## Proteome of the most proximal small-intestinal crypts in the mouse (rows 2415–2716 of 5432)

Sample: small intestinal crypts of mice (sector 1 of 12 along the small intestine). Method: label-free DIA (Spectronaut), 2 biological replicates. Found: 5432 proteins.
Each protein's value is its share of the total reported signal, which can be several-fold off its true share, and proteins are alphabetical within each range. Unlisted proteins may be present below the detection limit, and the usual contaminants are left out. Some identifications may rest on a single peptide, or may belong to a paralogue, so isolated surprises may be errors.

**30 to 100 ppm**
gene_name	protein_id	protein
Aamdc	Q8R0P4	Mth938 domain-containing protein
Abat	P61922	4-aminobutyrate aminotransferase, mitochondrial
Abcb8	Q9CXJ4	Mitochondrial potassium channel ATP-binding subunit
Abhd12	Q99LR1	Lysophosphatidylserine lipase ABHD12
Acss2	Q9QXG4	Acetyl-coenzyme A synthetase, cytoplasmic
Actbl2	Q8BFZ3	Beta-actin-like protein 2
Actr10	Q9QZB7	Actin-related protein 10
Acyp1	P56376	Acylphosphatase-1
Adamts5	Q9R001	A disintegrin and metalloproteinase with thrombospondin motifs 5
Aga	Q64191	N(4)-(beta-N-acetylglucosaminyl)-L-asparaginase
Ago2	Q8CJG0	Protein argonaute-2
Agpat3	Q9D517	1-acyl-sn-glycerol-3-phosphate acyltransferase gamma
Ahctf1	Q8CJF7	Protein ELYS
Akr1e2	Q9DCT1	1,5-anhydro-D-fructose reductase
Amt	Q8CFA2	Aminomethyltransferase, mitochondrial
Ankfy1	Q810B6	Rabankyrin-5
Ankzf1	Q80UU1	tRNA endonuclease ANKZF1
Ano6	Q6P9J9	Anoctamin-6
Ap3m1	Q9JKC8	AP-3 complex subunit mu-1
Apobec3	Q99J72	DNA dC->dU-editing enzyme APOBEC-3
Aqr	Q8CFQ3	RNA helicase aquarius
Arfgap2	Q99K28	ADP-ribosylation factor GTPase-activating protein 2
Arhgef2	Q60875	Rho guanine nucleotide exchange factor 2
Arl2	Q9D0J4	ADP-ribosylation factor-like protein 2
Arpin	Q9D0A3	Arpin
Arrb1	Q8BWG8	Beta-arrestin-1
Atp6v1g1	Q9CR51	V-type proton ATPase subunit G 1
Bckdha	P50136	2-oxoisovalerate dehydrogenase subunit alpha, mitochondrial
Bop1	P97452	Ribosome biogenesis protein BOP1
Borcs7	Q9CRC6	BLOC-1-related complex subunit 7
Brk1	Q91VR8	Protein BRICK1
Ca2	P00920	Carbonic anhydrase 2
Cask	O70589	Peripheral plasma membrane protein CASK
Ccdc25	Q78PG9	Coiled-coil domain-containing protein 25
Ccdc51	Q3URS9	Mitochondrial potassium channel
Cd2bp2	Q9CWK3	CD2 antigen cytoplasmic tail-binding protein 2
Cdk11b	P24788	Cyclin-dependent kinase 11B
Cdkn2aip	Q8BI72	CDKN2A-interacting protein
Cgref1	Q8R1U2	Cell growth regulator with EF hand domain protein 1
Chchd1	Q9CQA6	Small ribosomal subunit protein mS37
Chmp3	Q9CQ10	Charged multivesicular body protein 3
Cldn2	O88552	Claudin-2
Cmbl	Q8R1G2	Carboxymethylenebutenolidase homolog
Cmpk2	Q3U5Q7	UMP-CMP kinase 2, mitochondrial
Cmtm6	Q9CZ69	CKLF-like MARVEL transmembrane domain-containing protein 6
Cnot2	Q8C5L3	CCR4-NOT transcription complex subunit 2
Cnpy4	Q8BQ47	Protein canopy homolog 4
Cog4	Q8R1U1	Conserved oligomeric Golgi complex subunit 4
Colgalt1	Q8K297	Procollagen galactosyltransferase 1
Cops2	P61202	COP9 signalosome complex subunit 2
Cr1l	Q64735	Complement component receptor 1-like protein
Crk	Q64010	Adapter molecule crk
Cstf1	Q99LC2	Cleavage stimulation factor subunit 1
Cstf3	Q99LI7	Cleavage stimulation factor subunit 3
Ctbp1	O88712	C-terminal-binding protein 1
Cyp2j6	O54750	Cytochrome P450 2J6
Cyp4v2	Q9DBW0	Cytochrome P450 4V2
Dag1	Q62165	Dystroglycan 1
Dcaf7	P61963	DDB1- and CUL4-associated factor 7
Dctn4	Q8CBY8	Dynactin subunit 4
Ddrgk1	Q80WW9	DDRGK domain-containing protein 1
Denr	Q9CQJ6	Density-regulated protein
Deptor	Q570Y9	DEP domain-containing mTOR-interacting protein
Dguok	Q9QX60	Deoxyguanosine kinase, mitochondrial
Diaph1	O08808	Protein diaphanous homolog 1
Dnajc19	Q9CQV7	Mitochondrial import inner membrane translocase subunit TIM14
Dolpp1	Q9JMF7	Dolichyldiphosphatase 1
Dpf2	Q61103	Zinc finger protein ubi-d4
Dpp7	Q9ET22	Dipeptidyl peptidase 2
Dync1i2	O88487	Cytoplasmic dynein 1 intermediate chain 2
Ebna1bp2	Q9D903	Probable rRNA-processing protein EBP2
Ei24	Q61070	Etoposide-induced protein 2.4
Eif2b5	Q8CHW4	Translation initiation factor eIF2B subunit epsilon
Eif3m	Q99JX4	Eukaryotic translation initiation factor 3 subunit M
Eif4g3	Q80XI3	Eukaryotic translation initiation factor 4 gamma 3
Elapor1	A2AFS3	Endosome/lysosome-associated apoptosis and autophagy regulator 1
Elp1	Q7TT37	Elongator complex protein 1
Enpp3	Q6DYE8	Ectonucleotide pyrophosphatase/phosphodiesterase family member 3
Epb41	P48193	Protein 4.1
Ephb4	P54761	Ephrin type-B receptor 4
Eps8	Q08509	Epidermal growth factor receptor kinase substrate 8
Erlin1	Q91X78	Erlin-1
Exd2	Q8VEG4	Exonuclease 3'-5' domain-containing protein 2
Exosc10	P56960	Exosome complex component 10
Exosc9	Q9JHI7	Exosome complex component RRP45
Fabp5	Q05816	Fatty acid-binding protein 5
Fam210a	Q8BGY7	Protein FAM210A
Fank1	Q9DAM9	Fibronectin type 3 and ankyrin repeat domains 1 protein
Farp1	F8VPU2	FERM, ARHGEF and pleckstrin domain-containing protein 1
Fkbp11	Q9D1M7	Peptidyl-prolyl cis-trans isomerase FKBP11
Frk	Q922K9	Tyrosine-protein kinase FRK
Ftsj3	Q9DBE9	pre-rRNA 2'-O-ribose RNA methyltransferase FTSJ3
Fuca1	Q99LJ1	Tissue alpha-L-fucosidase
G6pc3	Q6NSQ9	Glucose-6-phosphatase 3
Gapvd1	Q6PAR5	GTPase-activating protein and VPS9 domain-containing protein 1
Gatc	Q8CBY0	Glutamyl-tRNA(Gln) amidotransferase subunit C, mitochondrial
Gfer	P56213	FAD-linked sulfhydryl oxidase ALR
Ggh	Q9Z0L8	Gamma-glutamyl hydrolase
Gigyf2	Q6Y7W8	GRB10-interacting GYF protein 2
Git1	Q68FF6	ARF GTPase-activating protein GIT1
Gnai3	Q9DC51	Guanine nucleotide-binding protein G(i) subunit alpha-3
Gnaq	P21279	Guanine nucleotide-binding protein G(q) subunit alpha
Gnas	P63094	Guanine nucleotide-binding protein G(s) subunit alpha isoforms short
Gnpda1	O88958	Glucosamine-6-phosphate deaminase 1
Golga2	Q921M4	Golgin subfamily A member 2
Gps1	Q99LD4	COP9 signalosome complex subunit 1
Gsdmd	Q9D8T2	Gasdermin-D
Gsn	P13020	Gelsolin
Gstt1	Q64471	Glutathione S-transferase theta-1
Gvin1	Q80SU7	Interferon-induced very large GTPase 1
H2-Ab1	P14483	H-2 class II histocompatibility antigen, A beta chain
Hars2	Q99KK9	Histidine--tRNA ligase, mitochondrial
Hook1	Q8BIL5	Protein Hook homolog 1
Hscb	Q8K3A0	Iron-sulfur cluster co-chaperone protein HscB
Hsdl2	Q2TPA8	Hydroxysteroid dehydrogenase-like protein 2
Ighv1-62-3	P01753	Ig heavy chain V region 186-1
Ilk	O55222	Scaffold protein ILK
Ilvbl	Q8BU33	2-hydroxyacyl-CoA lyase 2
Ints11	Q9CWS4	Integrator complex subunit 11
Ints3	Q7TPD0	Integrator complex subunit 3
Ipo5	Q8BKC5	Importin-5
Ipo7	Q9EPL8	Importin-7
Iqgap2	Q3UQ44	Ras GTPase-activating-like protein IQGAP2
Irgm1	Q60766	Immunity-related GTPase family M protein 1
Ist1	Q9CX00	IST1 homolog
Itgb6	Q9Z0T9	Integrin beta-6
Itsn1	Q9Z0R4	Intersectin-1
Kmt2c	Q8BRH4	Histone-lysine N-methyltransferase 2C
Lamtor3	O88653	Ragulator complex protein LAMTOR3
Lemd2	Q6DVA0	LEM domain-containing protein 2
Lhpp	Q9D7I5	Phospholysine phosphohistidine inorganic pyrophosphate phosphatase
Lrrc40	Q9CRC8	Leucine-rich repeat-containing protein 40
Lsm14b	Q8CGC4	Protein LSM14 homolog B
Lsm4	Q9QXA5	U6 snRNA-associated Sm-like protein LSm4
Luc7l	Q9CYI4	Putative RNA-binding protein Luc7-like 1
Lyar	Q08288	Cell growth-regulating nucleolar protein
Maip1	Q8BHE8	m-AAA protease-interacting protein 1, mitochondrial
Man1a1	P45700	Mannosyl-oligosaccharide 1,2-alpha-mannosidase IA
Man2b1	O09159	Lysosomal alpha-mannosidase
Map7	O88735	Ensconsin
Mapre2	Q8R001	Microtubule-associated protein RP/EB family member 2
Mark2	Q05512	Serine/threonine-protein kinase MARK2
Mgst3	Q9CPU4	Glutathione S-transferase 3, mitochondrial
Mob1a	Q921Y0	MOB kinase activator 1A
Mpi	Q924M7	Mannose-6-phosphate isomerase
Mrpl10	Q3TBW2	Large ribosomal subunit protein uL10m
Mrpl20	Q9CQL4	Large ribosomal subunit protein bL20m
Mrpl30	Q9D7N6	Large ribosomal subunit protein uL30m
Mrpl32	Q9DCI9	Large ribosomal subunit protein bL32m
Mrpl54	Q9CPW3	Large ribosomal subunit protein mL54
Mrps24	Q9CQV5	Small ribosomal subunit protein uS3m
Mtfr2	Q8VED8	Mitochondrial fission regulator 2
Mtnd1	P03888	NADH-ubiquinone oxidoreductase chain 1
Mycbp	Q9EQS3	c-Myc-binding protein
Myo1b	P46735	Unconventional myosin-Ib
Myo5a	Q99104	Unconventional myosin-Va
Myom1	Q62234	Myomesin-1
Naa20	P61600	N-alpha-acetyltransferase 20
Naa40	Q8VE10	N-alpha-acetyltransferase 40
Nampt	Q99KQ4	Nicotinamide phosphoribosyltransferase
Nat8f5	Q9QXS8	Probable N-acetyltransferase family 8 member 5
Ncapd2	Q8K2Z4	Condensin complex subunit 1
Ndrg3	Q9QYF9	Protein NDRG3
Ndufa3	Q9CQ91	NADH dehydrogenase [ubiquinone] 1 alpha subcomplex subunit 3
Nfyc	P70353	Nuclear transcription factor Y subunit gamma
Niban2	Q8R1F1	Protein Niban 2
Nmi	O35309	N-myc-interactor
Nol6	Q8R5K4	Nucleolar protein 6
Nol7	Q9D7Z3	U3 small nucleolar RNA-associated protein NOL7
Nop16	Q9CPT5	Nucleolar protein 16
Nptn	P97300	Neuroplastin
Nsdhl	Q9R1J0	Sterol-4-alpha-carboxylate 3-dehydrogenase, decarboxylating
Nufip2	Q5F2E7	FMR1-interacting protein NUFIP2
Numbl	O08919	Numb-like protein
Nup160	Q9Z0W3	Nuclear pore complex protein Nup160
Nup37	Q9CWU9	Nucleoporin Nup37
Nup85	Q8R480	Nuclear pore complex protein Nup85
Nup88	Q8CEC0	Nuclear pore complex protein Nup88
Ocln	Q61146	Occludin
Ormdl3	Q9CPZ6	ORM1-like protein 3
Oxsm	Q9D404	3-oxoacyl-[acyl-carrier-protein] synthase, mitochondrial
P01680	P01680	Ig kappa chain V-IV region S107B
P18528	P18528	Ig heavy chain V region 6.96
Pabir2/Pabir1	Q6NZE7	PABIR family member 2
Parp9	Q8CAS9	Protein mono-ADP-ribosyltransferase PARP9
Pbdc1	Q9D0B6	Protein PBDC1
Pdcl3	Q8BVF2	Phosducin-like protein 3
Pds5a	Q6A026	Sister chromatid cohesion protein PDS5 homolog A
Pds5b	Q4VA53	Sister chromatid cohesion protein PDS5 homolog B
Pef1	Q8BFY6	Peflin
Pfdn5	Q9WU28	Prefoldin subunit 5
Pglyrp1	O88593	Peptidoglycan recognition protein 1
Pgm3	Q9CYR6	Phosphoacetylglucosamine mutase
Phyh	O35386	Phytanoyl-CoA dioxygenase, peroxisomal
Pipox	Q9D826	Peroxisomal sarcosine oxidase
Pitpnb	P53811	Phosphatidylinositol transfer protein beta isoform
Plrg1	Q922V4	Pleiotropic regulator 1
Pnpo	Q91XF0	Pyridoxine-5'-phosphate oxidase
Polr2i	P60898	DNA-directed RNA polymerase II subunit RPB9
Ppan	Q91YU8	Suppressor of SWI4 1 homolog
Ppil2	Q9D787	RING-type E3 ubiquitin-protein ligase PPIL2
Ppt1	O88531	Palmitoyl-protein thioesterase 1
Prpf38a	Q4FK66	Pre-mRNA-splicing factor 38A
Prxl2b	Q9DB60	Prostamide/prostaglandin F synthase
Psmb3	Q9R1P1	Proteasome subunit beta type-3
Psmg2	Q9EST4	Proteasome assembly chaperone 2
Ptcd2	Q8R3K3	Pentatricopeptide repeat-containing protein 2, mitochondrial
Pttg1ip	Q8R143	Pituitary tumor-transforming gene 1 protein-interacting protein
Pym1	Q8CHP5	Partner of Y14 and mago
Q3TQI7	Q3TQI7	Splicing factor C9orf78 homolog
Rab4a	P56371	Ras-related protein Rab-4A
Ralgapb	Q8BQZ4	Ral GTPase-activating protein subunit beta
Ranbp3	Q9CT10	Ran-binding protein 3
Rbbp5	Q8BX09	Retinoblastoma-binding protein 5
Rbm17	Q8JZX4	Splicing factor 45
Rbm22	Q8BHS3	Pre-mRNA-splicing factor RBM22
Rbm42	Q91V81	RNA-binding protein 42
Rbx1	P62878	E3 ubiquitin-protein ligase RBX1
Reg3b	P35230	Regenerating islet-derived protein 3-beta
Retreg3	Q9CQV4	Reticulophagy regulator 3
Ripk3	Q9QZL0	Receptor-interacting serine/threonine-protein kinase 3
Rnase1	P00683	Ribonuclease pancreatic
Rnase4	Q9JJH1	Ribonuclease 4
Rnf185	Q91YT2	E3 ubiquitin-protein ligase RNF185
Rp2	Q9EPK2	Protein XRP2
Rprd1b	Q9CSU0	Regulation of nuclear pre-mRNA domain-containing protein 1B
Rraga	Q80X95	Ras-related GTP-binding protein A
Rragc	Q99K70	Ras-related GTP-binding protein C
Rrp12	Q6P5B0	RRP12-like protein
S100a6	P14069	Protein S100-A6
Scrib	Q80U72	Protein scribble homolog
Sdhaf1	Q3U276	Succinate dehydrogenase assembly factor 1, mitochondrial
Seh1l	Q8R2U0	Nucleoporin SEH1
Selenom	Q8VHC3	Selenoprotein M
Sepsecs	Q6P6M7	O-phosphoseryl-tRNA(Sec) selenium transferase
Serpina1b	P22599	Alpha-1-antitrypsin 1-2
Sgpp1	Q9JI99	Sphingosine-1-phosphate phosphatase 1
Slc16a10	Q3U9N9	Monocarboxylate transporter 10
Slc35b2	Q91ZN5	Adenosine 3'-phospho 5'-phosphosulfate transporter 1
Slc44a1	Q6X893	Choline transporter-like protein 1
Slc44a4	Q91VA1	Choline transporter-like protein 4
Slc6a6	O35316	Sodium- and chloride-dependent taurine transporter
Slirp	Q9D8T7	SRA stem-loop-interacting RNA-binding protein, mitochondrial
Sltm	Q8CH25	SAFB-like transcription modulator
Smn1	P97801	Survival motor neuron protein
Snx4	Q91YJ2	Sorting nexin-4
Snx6	Q6P8X1	Sorting nexin-6
Soat2	O88908	Sterol O-acyltransferase 2
Stk25	Q9Z2W1	Serine/threonine-protein kinase 25
Strn	O55106	Striatin
Stx17	Q9D0I4	Syntaxin-17
Stxbp3	Q60770	Syntaxin-binding protein 3
Sult1c2	Q9D939	Sulfotransferase 1C2
Syf2	Q9D198	Pre-mRNA-splicing factor SYF2
Synj2bp	Q9D6K5	Synaptojanin-2-binding protein
Taf8	Q9EQH4	Transcription initiation factor TFIID subunit 8
Tapbpl	Q8VD31	Tapasin-related protein
Tax1bp3	Q9DBG9	Tax1-binding protein 3
Thap4	Q6P3Z3	Peroxynitrite isomerase THAP4
Thoc3	Q8VE80	THO complex subunit 3
Tle3	Q08122	Transducin-like enhancer protein 3
Tm6sf2	Q8R1J1	Transmembrane 6 superfamily member 2
Tma7	Q8K003	Translation machinery-associated protein 7
Tmem205	Q91XE8	Transmembrane protein 205
Tmem236	A2ARJ3	Transmembrane protein 236
Tmem238	A9JSM3	Transmembrane protein 238
Tmem43	Q9DBS1	Transmembrane protein 43
Tprn	A2AI08	Taperin
Treh	Q9JLT2	Trehalase
Triap1	Q9D8Z2	TP53-regulated inhibitor of apoptosis 1
Trim31	Q8R0K2	E3 ubiquitin-protein ligase TRIM31
Trmt2a	Q8BNV1	tRNA (uracil-5-)-methyltransferase homolog A
Trpm4	Q7TN37	Transient receptor potential cation channel subfamily M member 4
Trps1	Q925H1	Zinc finger transcription factor Trps1
Tsg101	Q61187	Tumor susceptibility gene 101 protein
Tsr1	Q5SWD9	Pre-rRNA-processing protein TSR1 homolog
Tsr2	Q8C8T8	Pre-rRNA-processing protein TSR2 homolog
Ttc38	A3KMP2	Tetratricopeptide repeat protein 38
Tubb2b	Q9CWF2	Tubulin beta-2B chain
Tut7	Q5BLK4	Terminal uridylyltransferase 7
Uba5	Q8VE47	Ubiquitin-like modifier-activating enzyme 5
Ubqln4	Q99NB8	Ubiquilin-4
Ubr4	A2AN08	E3 ubiquitin-protein ligase UBR4
Umps	P13439	Uridine 5'-monophosphate synthase
Upp1	P52624	Uridine phosphorylase 1
Ush1c	Q9ES64	Harmonin
Usp47	Q8BY87	Ubiquitin carboxyl-terminal hydrolase 47
Vbp1	P61759	Prefoldin subunit 3
Vmp1	Q99KU0	Vacuole membrane protein 1
Vps26b	Q8C0E2	Vacuolar protein sorting-associated protein 26B
Vps33a	Q9D2N9	Vacuolar protein sorting-associated protein 33A
Vps50	Q8CI71	Syndetin
Vti1b	O88384	Vesicle transport through interaction with t-SNAREs homolog 1B
Wasl	Q91YD9	Actin nucleation-promoting factor WASL
Wdr46	Q9Z0H1	WD repeat-containing protein 46
Xpo1	Q6P5F9	Exportin-1
Yif1b	Q9CX30	Protein YIF1B
Yipf4	Q8C407	Protein YIPF4
Zc3h11a	Q6NZF1	Zinc finger CCCH domain-containing protein 11A
Zfand6	Q9DCH6	AN1-type zinc finger protein 6
Znrd2	P56873	Protein ZNRD2
Zw10	O54692	Centromere/kinetochore protein zw10 homolog